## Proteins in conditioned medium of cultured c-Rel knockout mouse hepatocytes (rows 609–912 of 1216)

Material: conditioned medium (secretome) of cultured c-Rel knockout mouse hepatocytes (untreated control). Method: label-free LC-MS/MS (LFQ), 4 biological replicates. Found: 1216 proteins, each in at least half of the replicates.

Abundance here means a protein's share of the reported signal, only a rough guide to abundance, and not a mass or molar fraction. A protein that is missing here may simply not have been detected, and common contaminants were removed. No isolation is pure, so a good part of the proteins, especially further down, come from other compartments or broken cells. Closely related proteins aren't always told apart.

Rpl35 (Large ribosomal subunit protein uL29): 170 ppm, known location: cytoplasm; Casp3 (Caspase-3): 170 ppm, known location: cytoplasm; Nsfl1c (NSFL1 cofactor p47): 170 ppm, known location: nucleus and Golgi; Cd81 (CD81 antigen): 170 ppm, known location: cell membrane and basolateral cell membrane; Rpl32 (Large ribosomal subunit protein eL32): 170 ppm, known location: cytoplasm; Rad23b (UV excision repair protein RAD23 homolog B): 170 ppm, known location: nucleus and cytoplasm; Eif3h (Eukaryotic translation initiation factor 3 subunit H): 160 ppm, known location: cytoplasm; Abce1 (ATP-binding cassette sub-family E member 1): 160 ppm, known location: cytoplasm and mitochondrion; Snrpd1 (Small nuclear ribonucleoprotein Sm D1): 160 ppm, known location: cytoplasm and cytosol; Echs1 (Enoyl-CoA hydratase, mitochondrial): 160 ppm, known location: mitochondrion; Ap2m1 (AP-2 complex subunit mu): 160 ppm, known location: cell membrane and membrane; Eif3e (Eukaryotic translation initiation factor 3 subunit E): 160 ppm, known location: cytoplasm and nucleus; Ndrg2 (Protein NDRG2): 160 ppm, known location: cytoplasm and perinuclear region; Twf1 (Twinfilin-1): 160 ppm, known location: cytoplasm and cytoskeleton; Aifm1 (Apoptosis-inducing factor 1, mitochondrial): 160 ppm, known location: mitochondrion and cytoplasm; Eif2s2 (Eukaryotic translation initiation factor 2 subunit 2): 160 ppm, known location: cytoplasm and cytosol; Ppm1g (Protein phosphatase 1G): 160 ppm, known location: nucleus and membrane; Decr1 (2,4-dienoyl-CoA reductase [(3E)-enoyl-CoA-producing], mitochondrial): 160 ppm, known location: mitochondrion.
Prkcsh (Glucosidase 2 subunit beta): 160 ppm, known location: endoplasmic reticulum; Naxe (NAD(P)H-hydrate epimerase): 160 ppm, known location: mitochondrion and secreted; Ube2i (SUMO-conjugating enzyme UBC9): 160 ppm, known location: nucleus and cytoplasm; Ap2a2 (AP-2 complex subunit alpha-2): 160 ppm, known location: cell membrane and membrane; Tra2b (Transformer-2 protein homolog beta): 160 ppm, known location: nucleus; Strap (Serine-threonine kinase receptor-associated protein): 160 ppm, known location: cytoplasm and nucleus; Psmd7 (26S proteasome non-ATPase regulatory subunit 7): 160 ppm; Gart (Trifunctional purine biosynthetic protein adenosine-3): 160 ppm; Pdxk (Pyridoxal kinase): 160 ppm, known location: cytoplasm and cytosol; Snrpd3 (Small nuclear ribonucleoprotein Sm D3): 160 ppm, known location: cytoplasm and cytosol; Pdap1 (28 kDa heat- and acid-stable phosphoprotein): 150 ppm; Sars1 (Serine--tRNA ligase, cytoplasmic): 150 ppm, known location: cytoplasm and nucleus; Ces3b (Carboxylesterase 3B): 150 ppm, known location: endoplasmic reticulum; Scly (Selenocysteine lyase): 150 ppm, known location: cytoplasm and cytosol; Mri1 (Methylthioribose-1-phosphate isomerase): 150 ppm, known location: cytoplasm and nucleus; Rpl22 (Large ribosomal subunit protein eL22): 150 ppm, known location: cytoplasm; Itpa (Inosine triphosphate pyrophosphatase): 150 ppm, known location: cytoplasm; Hyi (Putative hydroxypyruvate isomerase): 150 ppm.
Ddx3x/D1Pas1 (ATP-dependent RNA helicase DDX3X): 150 ppm, known location: cell membrane and nucleus; Rac1/Rac3/Rac2 (Ras-related C3 botulinum toxin substrate 1): 150 ppm, known location: cell membrane and melanosome; Arpc3 (Actin-related protein 2/3 complex subunit 3): 150 ppm, known location: cytoplasm and cytoskeleton; Slc25a4 (ADP/ATP translocase 1): 150 ppm, known location: mitochondrion and membrane; Pafah1b1 (Platelet-activating factor acetylhydrolase IB subunit beta): 150 ppm, known location: cytoplasm and cytoskeleton; Ehd1 (EH domain-containing protein 1): 150 ppm, known location: recycling endosome membrane and early endosome membrane; Rpl9 (Large ribosomal subunit protein uL6): 150 ppm, known location: cytoplasm; Mtap (S-methyl-5'-thioadenosine phosphorylase): 150 ppm, known location: cytoplasm and nucleus; Ethe1 (Persulfide dioxygenase ETHE1, mitochondrial): 150 ppm, known location: cytoplasm and nucleus; Nampt (Nicotinamide phosphoribosyltransferase): 150 ppm, known location: nucleus and cytoplasm; S100a10 (Protein S100-A10): 150 ppm; Tinagl1 (Tubulointerstitial nephritis antigen-like): 150 ppm, known location: secreted; Snrpa (U1 small nuclear ribonucleoprotein A): 150 ppm, known location: nucleus; Psme2 (Proteasome activator complex subunit 2): 150 ppm; Pgls (6-phosphogluconolactonase): 150 ppm, known location: cytoplasm; Hsph1 (Heat shock protein 105 kDa): 150 ppm, known location: cytoplasm and nucleus; Septin11 (Septin-11): 150 ppm, known location: cytoplasm and cytoskeleton; Loxl2 (Lysyl oxidase homolog 2): 150 ppm, known location: secreted and extracellular space.
C1qbp (Complement component 1 Q subcomponent-binding protein, mitochondrial): 150 ppm, known location: mitochondrion and nucleus; Lgals3bp (Galectin-3-binding protein): 150 ppm, known location: secreted and extracellular space; Srsf7 (Serine/arginine-rich splicing factor 7): 150 ppm, known location: nucleus and cytoplasm; Comt (Catechol O-methyltransferase): 150 ppm, known location: cytoplasm and cell membrane; Hibch (3-hydroxyisobutyryl-CoA hydrolase, mitochondrial): 150 ppm, known location: mitochondrion; Nudc (Nuclear migration protein nudC): 150 ppm, known location: cytoplasm and cytoskeleton; Pdia6 (Protein disulfide-isomerase A6): 150 ppm, known location: endoplasmic reticulum and cell membrane; Uba2 (SUMO-activating enzyme subunit 2): 150 ppm, known location: cytoplasm and nucleus; Farsb (Phenylalanine--tRNA ligase beta subunit): 150 ppm, known location: cytoplasm; Kpna4 (Importin subunit alpha-3): 140 ppm, known location: cytoplasm and nucleus; Acy3 (N-acyl-aromatic-L-amino acid amidohydrolase (carboxylate-forming)): 140 ppm, known location: apical cell membrane and cytoplasm; Hmga1 (High mobility group protein HMG-I/HMG-Y): 140 ppm, known location: nucleus and chromosome; Rps15 (Small ribosomal subunit protein uS19): 140 ppm, known location: cytoplasm; Acy1 (Aminoacylase-1): 140 ppm, known location: cytoplasm; Ptgr1 (Prostaglandin reductase 1): 140 ppm, known location: cytoplasm; Eif5 (Eukaryotic translation initiation factor 5): 140 ppm, known location: cytoplasm; Ak3 (GTP:AMP phosphotransferase AK3, mitochondrial): 140 ppm, known location: mitochondrion; Idi1 (Isopentenyl-diphosphate Delta-isomerase 1): 140 ppm, known location: peroxisome.
Arpc5 (Actin-related protein 2/3 complex subunit 5): 140 ppm, known location: cytoplasm and cytoskeleton; Eif3m (Eukaryotic translation initiation factor 3 subunit M): 140 ppm, known location: cytoplasm; Hmgn5 (High mobility group nucleosome-binding domain-containing protein 5): 140 ppm, known location: nucleus; Cbx3 (Chromobox protein homolog 3): 140 ppm, known location: nucleus; Rpl36a (Large ribosomal subunit protein eL42): 140 ppm, known location: cytoplasm; Rtcb (RNA-splicing ligase RtcB homolog): 140 ppm, known location: nucleus and cytoplasm; Gstm3 (Glutathione S-transferase Mu 3): 130 ppm, known location: cytoplasm; Suclg1 (Succinate--CoA ligase [ADP/GDP-forming] subunit alpha, mitochondrial): 130 ppm, known location: mitochondrion; Jpt2 (Jupiter microtubule associated homolog 2): 130 ppm, known location: cytoplasm and nucleus; Srm (Spermidine synthase): 130 ppm; U2af2 (Splicing factor U2AF 65 kDa subunit): 130 ppm, known location: nucleus; Metap1 (Methionine aminopeptidase 1): 130 ppm, known location: cytoplasm; Rcc2 (Protein RCC2): 130 ppm, known location: nucleus and nucleolus; Cmas (N-acylneuraminate cytidylyltransferase): 130 ppm, known location: nucleus; Tnpo1 (Transportin-1): 130 ppm, known location: cytoplasm and nucleus; Zyx (Zyxin): 130 ppm, known location: cytoplasm and cytoskeleton; Srsf6 (Serine/arginine-rich splicing factor 6): 130 ppm, known location: nucleus; Akr1b8 (Aldose reductase-related protein 2): 130 ppm, known location: cytoplasm.
Eif2a (Eukaryotic translation initiation factor 2A): 130 ppm; Tpmt (Thiopurine S-methyltransferase): 130 ppm, known location: cytoplasm; Serpinf1 (Pigment epithelium-derived factor): 130 ppm, known location: secreted and melanosome; Tpm2 (Tropomyosin beta chain): 130 ppm, known location: cytoplasm and cytoskeleton; Ahsa1 (Activator of 90 kDa heat shock protein ATPase homolog 1): 130 ppm, known location: cytoplasm and cytosol; Ezr (Ezrin): 120 ppm, known location: apical cell membrane and cell projection; Mapk1 (Mitogen-activated protein kinase 1): 120 ppm, known location: cytoplasm and cytoskeleton; Sephs2 (Selenide, water dikinase 2): 120 ppm; Adss2 (Adenylosuccinate synthetase isozyme 2): 120 ppm, known location: cytoplasm and mitochondrion; Eif3f (Eukaryotic translation initiation factor 3 subunit F): 120 ppm, known location: cytoplasm; Acss2 (Acetyl-coenzyme A synthetase, cytoplasmic): 120 ppm, known location: cytoplasm and cytosol; Rps27 (Small ribosomal subunit protein eS27): 120 ppm, known location: cytoplasm and nucleus; Supt16h (FACT complex subunit SPT16): 120 ppm, known location: nucleus and chromosome; Hacl1 (2-hydroxyacyl-CoA lyase 1): 120 ppm, known location: peroxisome; Sec31a (Protein transport protein Sec31A): 120 ppm, known location: cytoplasm and cytoplasmic vesicle; Pura (Transcriptional activator protein Pur-alpha): 120 ppm, known location: nucleus; Nmt1 (Glycylpeptide N-tetradecanoyltransferase 1): 120 ppm, known location: cytoplasm and cytosol; Txndc5 (Thioredoxin domain-containing protein 5): 120 ppm, known location: endoplasmic reticulum.
Btf3 (Transcription factor BTF3): 120 ppm, known location: cytoplasm and nucleus; Gmps (GMP synthase [glutamine-hydrolyzing]): 120 ppm, known location: cytoplasm and cytosol; Txnrd2 (Thioredoxin reductase 2, mitochondrial): 120 ppm, known location: mitochondrion; Eloc (Elongin-C): 120 ppm, known location: nucleus; Pecr (Peroxisomal trans-2-enoyl-CoA reductase): 120 ppm, known location: peroxisome; Ephx1 (Epoxide hydrolase 1): 110 ppm, known location: microsome membrane and endoplasmic reticulum; Crk (Adapter molecule crk): 110 ppm, known location: cytoplasm and cell membrane; Ddx1 (ATP-dependent RNA helicase DDX1): 110 ppm, known location: nucleus and cytoplasm; Eif3g (Eukaryotic translation initiation factor 3 subunit G): 110 ppm, known location: cytoplasm and nucleus; Sec13 (Protein SEC13 homolog): 110 ppm, known location: cytoplasmic vesicle and copii-coated vesicle membrane; Acaa1b (3-ketoacyl-CoA thiolase B, peroxisomal): 110 ppm, known location: peroxisome; Ctsa (Lysosomal protective protein): 110 ppm, known location: lysosome; Eif5b (Eukaryotic translation initiation factor 5B): 110 ppm, known location: cytoplasm; Ddx5 (Probable ATP-dependent RNA helicase DDX5): 110 ppm, known location: nucleus and nucleolus; Rdh7/Hsd17b6 (Retinol dehydrogenase 7): 110 ppm, known location: microsome and endoplasmic reticulum; H6pd (GDH/6PGL endoplasmic bifunctional protein): 110 ppm, known location: endoplasmic reticulum; Dlst (Dihydrolipoyllysine-residue succinyltransferase component of 2-oxoglutarate dehydrogenase complex, mitochondrial): 110 ppm, known location: mitochondrion and nucleus; Psmc4 (26S proteasome regulatory subunit 6B): 110 ppm, known location: cytoplasm and nucleus.
Stmn1 (Stathmin): 110 ppm, known location: cytoplasm and cytoskeleton; Snrpb/Snrpn (Small nuclear ribonucleoprotein-associated protein B): 110 ppm, known location: cytoplasm and cytosol; Ola1 (Obg-like ATPase 1): 110 ppm, known location: cytoplasm and nucleus; Elob (Elongin-B): 110 ppm, known location: nucleus; Rps21 (Small ribosomal subunit protein eS21): 110 ppm, known location: cytoplasm and cytosol; Apip (Methylthioribulose-1-phosphate dehydratase): 110 ppm, known location: cytoplasm; Kynu (Kynureninase): 110 ppm, known location: cytoplasm and cytosol; Sh3bgrl2 (SH3 domain-binding glutamic acid-rich-like protein 2): 110 ppm, known location: nucleus; Rpl37a (Large ribosomal subunit protein eL43): 110 ppm, known location: cytoplasm; Rpl29 (Large ribosomal subunit protein eL29): 110 ppm, known location: cytoplasm; Xylb (Xylulose kinase): 110 ppm; Vasp (Vasodilator-stimulated phosphoprotein): 110 ppm, known location: cytoplasm and cytoskeleton; Pnpo (Pyridoxine-5'-phosphate oxidase): 100 ppm; Eif4h (Eukaryotic translation initiation factor 4H): 100 ppm, known location: cytoplasm and perinuclear region; Pter (N-acetyltaurine hydrolase): 100 ppm, known location: cytoplasm and cytosol; Mydgf (Myeloid-derived growth factor): 100 ppm, known location: secreted and endoplasmic reticulum; Sucla2 (Succinate--CoA ligase [ADP-forming] subunit beta, mitochondrial): 100 ppm, known location: mitochondrion; Creg1 (Protein CREG1): 100 ppm, known location: secreted.
Plaa (Phospholipase A-2-activating protein): 100 ppm, known location: nucleus and cytoplasm; Iars1 (Isoleucine--tRNA ligase, cytoplasmic): 100 ppm, known location: cytoplasm and cytosol; Ces1 (Liver carboxylesterase 1): 100 ppm, known location: endoplasmic reticulum and cytoplasm; Rab1a (Ras-related protein Rab-1A): 100 ppm, known location: Golgi and endoplasmic reticulum; Gchfr (GTP cyclohydrolase 1 feedback regulatory protein): 100 ppm, known location: nucleus and cytoplasm; Caprin1 (Caprin-1): 100 ppm, known location: cytoplasm and cytoplasmic ribonucleoprotein granule; Eif4b (Eukaryotic translation initiation factor 4B): 100 ppm; Cdc37 (Hsp90 co-chaperone Cdc37): 100 ppm, known location: cytoplasm; Acadm (Medium-chain specific acyl-CoA dehydrogenase, mitochondrial): 100 ppm, known location: mitochondrion; Crot (Peroxisomal carnitine O-octanoyltransferase): 99 ppm, known location: peroxisome; Nedd4 (E3 ubiquitin-protein ligase NEDD4): 99 ppm, known location: cytoplasm and nucleus; Snrpg (Small nuclear ribonucleoprotein G): 99 ppm, known location: cytoplasm and cytosol; Hmgn1 (Non-histone chromosomal protein HMG-14): 98 ppm, known location: nucleus and cytoplasm; Sephs1 (Selenide, water dikinase 1): 98 ppm, known location: cell membrane and nucleus; Gnb2 (Guanine nucleotide-binding protein G(I)/G(S)/G(T) subunit beta-2): 98 ppm, known location: cytoplasm and perinuclear region; Sae1 (SUMO-activating enzyme subunit 1): 97 ppm, known location: nucleus; Cep290 (Centrosomal protein of 290 kDa): 97 ppm, known location: cytoplasm and cytoskeleton; Cpped1 (Serine/threonine-protein phosphatase CPPED1): 97 ppm, known location: cytoplasm.
Pafah1b2 (Platelet-activating factor acetylhydrolase IB subunit alpha2): 97 ppm, known location: cytoplasm; Ube2v1/Ube2v2 (Ubiquitin-conjugating enzyme E2 variant 1): 97 ppm, known location: nucleus; Elavl1 (ELAV-like protein 1): 97 ppm, known location: cytoplasm and nucleus; Cdv3 (Protein CDV3): 96 ppm, known location: cytoplasm; Cd44 (CD44 antigen): 96 ppm, known location: cell membrane and cell projection; Ube2d3/Ube2d2 (Ubiquitin-conjugating enzyme E2 D3): 96 ppm, known location: cell membrane and endosome membrane; Erh (Enhancer of rudimentary homolog): 95 ppm, known location: nucleus; Dpp7 (Dipeptidyl peptidase 2): 95 ppm, known location: lysosome and cytoplasmic vesicle; Ttc38 (Tetratricopeptide repeat protein 38): 95 ppm; Vat1 (Synaptic vesicle membrane protein VAT-1 homolog): 95 ppm, known location: cytoplasm and mitochondrion; Mat2a (S-adenosylmethionine synthase isoform type-2): 94 ppm; Rras2 (Ras-related protein R-Ras2): 94 ppm, known location: cell membrane and Golgi; Ssrp1 (FACT complex subunit SSRP1): 94 ppm, known location: nucleus and chromosome; Mgst1 (Microsomal glutathione S-transferase 1): 94 ppm, known location: endoplasmic reticulum and mitochondrion; Cpq (Carboxypeptidase Q): 94 ppm, known location: endoplasmic reticulum and Golgi; Ttll12 (Tubulin--tyrosine ligase-like protein 12): 94 ppm, known location: cytoplasm and midbody; Cdh1 (Cadherin-1): 93 ppm, known location: cell junction and adherens junction; Kpna3 (Importin subunit alpha-4): 93 ppm, known location: cytoplasm and nucleus.
Psmd14 (26S proteasome non-ATPase regulatory subunit 14): 93 ppm; Sub1 (Activated RNA polymerase II transcriptional coactivator p15): 93 ppm, known location: nucleus; Ppp1r7 (Protein phosphatase 1 regulatory subunit 7): 93 ppm, known location: nucleus; Fggy (FGGY carbohydrate kinase domain-containing protein): 93 ppm; Capza1 (F-actin-capping protein subunit alpha-1): 92 ppm, known location: cytoplasm and cytoskeleton; Cad (Multifunctional protein CAD): 92 ppm, known location: cytoplasm and nucleus; Ppp2r2a (Serine/threonine-protein phosphatase 2A 55 kDa regulatory subunit B alpha isoform): 91 ppm; Cltb (Clathrin light chain B): 91 ppm, known location: cytoplasmic vesicle membrane and membrane; Dcps (m7GpppX diphosphatase): 91 ppm, known location: cytoplasm and nucleus; Keg1 (Glycine N-acyltransferase-like protein Keg1): 90 ppm, known location: cytoplasm and cytoskeleton; Erp44 (Endoplasmic reticulum resident protein 44): 90 ppm, known location: endoplasmic reticulum; Dhfr (Dihydrofolate reductase): 89 ppm, known location: mitochondrion and cytoplasm; Rhoa/Rhoc (Transforming protein RhoA): 88 ppm, known location: cell membrane and cytoplasm; Eif3j1/Eif3j2 (Eukaryotic translation initiation factor 3 subunit J-A): 88 ppm, known location: cytoplasm; Eif4e (Eukaryotic translation initiation factor 4E): 88 ppm, known location: cytoplasm and p-body; Cops4 (COP9 signalosome complex subunit 4): 88 ppm, known location: cytoplasm and nucleus; Ruvbl2 (RuvB-like 2): 87 ppm, known location: nucleus and nucleoplasm; Tnc (Tenascin): 87 ppm, known location: secreted and extracellular space.
Cul1 (Cullin-1): 86 ppm; Ech1 (Delta(3,5)-Delta(2,4)-dienoyl-CoA isomerase, mitochondrial): 86 ppm, known location: mitochondrion and peroxisome; Gnpnat1 (Glucosamine 6-phosphate N-acetyltransferase): 86 ppm, known location: Golgi and endosome membrane; Fabp2 (Fatty acid-binding protein, intestinal): 86 ppm, known location: cytoplasm; Psme3 (Proteasome activator complex subunit 3): 86 ppm, known location: nucleus and cytoplasm; Adsl (Adenylosuccinate lyase): 85 ppm; Actr1a (Alpha-centractin): 85 ppm, known location: cytoplasm and cytoskeleton; Mapre1 (Microtubule-associated protein RP/EB family member 1): 85 ppm, known location: cytoplasm and cytoskeleton; Rplp1 (Large ribosomal subunit protein P1): 85 ppm; Nans (N-acetylneuraminate-9-phosphate synthase): 84 ppm, known location: cytoplasm; Basp1 (Brain acid soluble protein 1): 84 ppm, known location: cell membrane and cell projection; Isoc1 (Isochorismatase domain-containing protein 1): 83 ppm; Rbm8a (RNA-binding protein 8A): 83 ppm, known location: nucleus and cytoplasm; Ewsr1 (RNA-binding protein EWS): 83 ppm, known location: nucleus and cytoplasm; Skp1 (S-phase kinase-associated protein 1): 82 ppm; Dazap1 (DAZ-associated protein 1): 82 ppm, known location: cytoplasm and nucleus; Etf1 (Eukaryotic peptide chain release factor subunit 1): 82 ppm, known location: cytoplasm; Bax (Apoptosis regulator BAX): 82 ppm, known location: mitochondrion and cytoplasm.
Cotl1 (Coactosin-like protein): 82 ppm, known location: cytoplasm and cytoskeleton; Nif3l1 (NIF3-like protein 1): 82 ppm, known location: cytoplasm and nucleus; Npc2 (NPC intracellular cholesterol transporter 2): 82 ppm, known location: secreted and endoplasmic reticulum; Oplah (5-oxoprolinase): 81 ppm, known location: cytoplasm and cytosol; Pkp1 (Plakophilin-1): 81 ppm, known location: nucleus and cytoplasm; Septin9 (Septin-9): 81 ppm, known location: cytoplasm and cytoskeleton; Aga (N(4)-(beta-N-acetylglucosaminyl)-L-asparaginase): 80 ppm, known location: lysosome; Galk1 (Galactokinase): 80 ppm; Hmgn2 (Non-histone chromosomal protein HMG-17): 80 ppm, known location: nucleus and cytoplasm; Cpox (Oxygen-dependent coproporphyrinogen-III oxidase, mitochondrial): 80 ppm, known location: mitochondrion; Fkbp3 (Peptidyl-prolyl cis-trans isomerase FKBP3): 80 ppm, known location: nucleus; Rangap1 (Ran GTPase-activating protein 1): 80 ppm, known location: cytoplasm and nucleus; Saa1 (Serum amyloid A-1 protein): 80 ppm, known location: secreted; Cacybp (Calcyclin-binding protein): 79 ppm, known location: nucleus and cytoplasm; Isoc2a (Isochorismatase domain-containing protein 2A): 79 ppm, known location: cytoplasm and nucleus; Hdlbp (Vigilin): 79 ppm, known location: cytoplasm and nucleus; Efemp1 (EGF-containing fibulin-like extracellular matrix protein 1): 79 ppm, known location: secreted and extracellular space; Mettl26 (Methyltransferase-like 26): 78 ppm.
Idh2 (Isocitrate dehydrogenase [NADP], mitochondrial): 78 ppm, known location: mitochondrion; Aldh4a1 (Delta-1-pyrroline-5-carboxylate dehydrogenase, mitochondrial): 78 ppm, known location: mitochondrion; Ube2k (Ubiquitin-conjugating enzyme E2 K): 78 ppm, known location: cytoplasm; Nono (Non-POU domain-containing octamer-binding protein): 77 ppm, known location: nucleus and nucleolus; Col1a2 (Collagen alpha-2(I) chain): 77 ppm, known location: secreted and extracellular space; Ddc (Aromatic-L-amino-acid decarboxylase): 77 ppm; Serpine2 (Glia-derived nexin): 76 ppm, known location: secreted and extracellular space; Atxn10 (Ataxin-10): 76 ppm, known location: cytoplasm and perinuclear region; Lrrfip1 (Leucine-rich repeat flightless-interacting protein 1): 76 ppm, known location: nucleus and cytoplasm; Vwa5a (von Willebrand factor A domain-containing protein 5A): 76 ppm; Hmgb3 (High mobility group protein B3): 75 ppm, known location: nucleus and chromosome; Cd14 (Monocyte differentiation antigen CD14): 75 ppm, known location: cell membrane and secreted; Rsu1 (Ras suppressor protein 1): 74 ppm; Sorbs2 (Sorbin and SH3 domain-containing protein 2): 74 ppm, known location: cytoplasm and perinuclear region; Prps1/Prps2 (Ribose-phosphate pyrophosphokinase 1): 74 ppm; Magohb/Magoh (Protein mago nashi homolog 2): 74 ppm, known location: nucleus; Ddi2 (Protein DDI1 homolog 2): 74 ppm, known location: cytoplasm and cytosol; Cops6 (COP9 signalosome complex subunit 6): 74 ppm, known location: cytoplasm and nucleus.
Ruvbl1 (RuvB-like 1): 73 ppm, known location: nucleus and nucleoplasm; Cars1 (Cysteine--tRNA ligase, cytoplasmic): 72 ppm, known location: cytoplasm; Ecm1 (Extracellular matrix protein 1): 72 ppm, known location: secreted and extracellular space; Ldhb (L-lactate dehydrogenase B chain): 72 ppm, known location: cytoplasm and mitochondrion; Luc7l (Putative RNA-binding protein Luc7-like 1): 72 ppm; Prg4 (Proteoglycan 4): 72 ppm, known location: secreted; Cutc (Copper homeostasis protein cutC homolog): 71 ppm, known location: cytoplasm and nucleus; Fermt2 (Fermitin family homolog 2): 71 ppm, known location: cytoplasm and cell cortex; Oasl1 (2'-5'-oligoadenylate synthase-like protein 1): 71 ppm, known location: nucleus and nucleolus; Csrp2 (Cysteine and glycine-rich protein 2): 71 ppm, known location: nucleus; Cope (Coatomer subunit epsilon): 70 ppm, known location: cytoplasm and Golgi; Atp6v1a (V-type proton ATPase catalytic subunit A): 70 ppm, known location: cytoplasm and cytosol; Uchl3/Uchl4 (Ubiquitin carboxyl-terminal hydrolase isozyme L3): 70 ppm, known location: cytoplasm; Eif4g1 (Eukaryotic translation initiation factor 4 gamma 1): 69 ppm, known location: cytoplasm and nucleus; Sbds (Ribosome maturation protein SBDS): 69 ppm, known location: cytoplasm and nucleus; Isg15 (Ubiquitin-like protein ISG15): 69 ppm, known location: cytoplasm and secreted; Acp5 (Tartrate-resistant acid phosphatase type 5): 69 ppm, known location: lysosome; Dusp3 (Dual specificity protein phosphatase 3): 69 ppm, known location: nucleus and cytoplasm.
Ivd (Isovaleryl-CoA dehydrogenase, mitochondrial): 69 ppm, known location: mitochondrion; Syne1 (Nesprin-1): 69 ppm, known location: nucleus and cytoplasm; Ddx6 (Probable ATP-dependent RNA helicase DDX6): 69 ppm, known location: cytoplasm and p-body; Egfr (Epidermal growth factor receptor): 69 ppm, known location: cell membrane and endoplasmic reticulum; Tardbp (TAR DNA-binding protein 43): 68 ppm, known location: nucleus and cytoplasm; Ctsh (Pro-cathepsin H): 68 ppm, known location: lysosome; Pcca (Propionyl-CoA carboxylase alpha chain, mitochondrial): 68 ppm, known location: mitochondrion; Hibadh (3-hydroxyisobutyrate dehydrogenase, mitochondrial): 68 ppm, known location: mitochondrion; Fst (Follistatin): 68 ppm, known location: secreted and nucleus; Actl6a (Actin-like protein 6A): 67 ppm, known location: nucleus; Selenop (Selenoprotein P): 67 ppm, known location: secreted; Urah (5-hydroxyisourate hydrolase): 67 ppm, known location: peroxisome; Fkbp4 (Peptidyl-prolyl cis-trans isomerase FKBP4): 66 ppm, known location: cytoplasm and cytosol; Pccb (Propionyl-CoA carboxylase beta chain, mitochondrial): 66 ppm, known location: mitochondrion; Bub3 (Mitotic checkpoint protein BUB3): 66 ppm, known location: nucleus and chromosome; Rab7a (Ras-related protein Rab-7a): 66 ppm, known location: cytoplasmic vesicle and phagosome membrane; Psmd8 (26S proteasome non-ATPase regulatory subunit 8): 66 ppm; Picalm (Phosphatidylinositol-binding clathrin assembly protein): 66 ppm, known location: cell membrane and membrane.
Nudt5 (ADP-sugar pyrophosphatase): 66 ppm, known location: nucleus; Dcxr (L-xylulose reductase): 66 ppm, known location: membrane and apical cell membrane; Nt5c (5'(3')-deoxyribonucleotidase, cytosolic type): 65 ppm, known location: cytoplasm; Jpt1 (Jupiter microtubule associated homolog 1): 65 ppm, known location: nucleus and cytoplasm; Ogdh (2-oxoglutarate dehydrogenase complex component E1): 65 ppm, known location: mitochondrion and nucleus; Pawr (PRKC apoptosis WT1 regulator protein): 64 ppm, known location: cytoplasm and nucleus; Hint2 (Adenosine 5'-monophosphoramidase HINT2): 64 ppm, known location: mitochondrion; Eif1a (Eukaryotic translation initiation factor 1A): 64 ppm, known location: cytoplasm; Hsd17b4 (Peroxisomal multifunctional enzyme type 2): 63 ppm, known location: peroxisome; Syn1 (Synapsin-1): 63 ppm, known location: synapse and Golgi; Nasp (Nuclear autoantigenic sperm protein): 63 ppm, known location: cytoplasm and nucleus; Qars1 (Glutamine--tRNA ligase): 63 ppm, known location: cytoplasm and cytosol; Czib (CXXC motif containing zinc binding protein): 63 ppm; Tpp1 (Tripeptidyl-peptidase 1): 63 ppm, known location: lysosome and melanosome; Acads (Short-chain specific acyl-CoA dehydrogenase, mitochondrial): 63 ppm, known location: mitochondrion; Hnrnpll (Heterogeneous nuclear ribonucleoprotein L-like): 62 ppm.